TCDM_03362, Importin 1 in Trypanosoma cruzi [V5BTG7]

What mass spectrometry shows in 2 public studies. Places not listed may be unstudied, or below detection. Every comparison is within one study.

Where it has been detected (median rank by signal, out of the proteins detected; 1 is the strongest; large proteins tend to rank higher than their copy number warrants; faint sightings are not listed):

• cultured cells (Trypanosoma cruzi with Rattus norvegicus) [no. 93 of 3100 (1 study)]
• cultured cells [no. 600 of 3400 (2 studies, 480 to 720)]

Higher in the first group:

• Trypanosoma cruzi Sylvio X10 metacyclic trypomastigotes purified from culture vs Trypanosoma cruzi Sylvio X10 epimastigotes from axenic culture | metacyclic trypomastigotes vs epimastigotes | 1.5x (n=4)
• Trypanosoma cruzi Sylvio X10 amastigotes purified from infected H9-C2 cardiomyocyte cultures vs Trypanosoma cruzi Sylvio X10 epimastigotes from axenic culture | amastigotes vs epimastigotes | 3.6x (n=4)
• Trypanosoma cruzi Sylvio X10 cell culture-derived trypomastigotes from infected H9-C2 cardiomyocyte cultures vs Trypanosoma cruzi Sylvio X10 epimastigotes from axenic culture | cell-derived trypomastigotes vs epimastigotes | 2.8x (n=4)